GLUD1 – Glutamate dehydrogenase 1, mitochondrial, Macaca mulatta [H9Z7V8]

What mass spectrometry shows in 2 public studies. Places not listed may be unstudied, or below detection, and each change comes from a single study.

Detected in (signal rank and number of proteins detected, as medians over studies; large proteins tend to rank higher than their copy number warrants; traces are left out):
- liver — rank 33 of 4900 (1 study)
- hypothalamus — rank 56 of 6100 (1 study)
- kidney — rank 95 of 5900 (1 study)
- hippocampus — rank 200 of 5800 (1 study)
- frontal pole — rank 220 of 6000 (1 study)
- supramarginal gyrus — rank 230 of 6200 (1 study)
- superior temporal gyrus — rank 240 of 6000 (1 study)
- entorhinal cortex — rank 140 of 1300 (1 study)
- primary visual cortex — rank 150 of 1200 (1 study)
- stomach — rank 360 of 6600 (1 study)
- dorsolateral prefrontal cortex — rank 150 of 1100 (1 study)
- cecum — rank 400 of 6500 (1 study)
- duodenum — rank 410 of 5900 (1 study)
- lung — rank 420 of 6200 (1 study)
- spleen — rank 440 of 6400 (1 study)
- carotid artery — rank 370 of 4500 (1 study)
- uterus — rank 390 of 4800 (1 study)
- aortic arch — rank 430 of 4800 (1 study)
- ileocecum — rank 460 of 5300 (1 study)
- thyroid gland — rank 460 of 5000 (1 study)
- pituitary gland — rank 580 of 7200 (1 study)
- pancreas — rank 500 of 5300 (1 study)
- adrenal gland — rank 620 of 7100 (1 study)
- femoral artery — rank 450 of 3500 (1 study)
- femoral vein — rank 460 of 3300 (1 study)
- thymus — rank 700 of 6800 (1 study)
- heart — rank 490 of 3300 (1 study)
- skin of back — rank 630 of 5300 (1 study)
- ovary — rank 710 of 4400 (1 study)
- skeletal muscle — rank 780 of 2000 (1 study)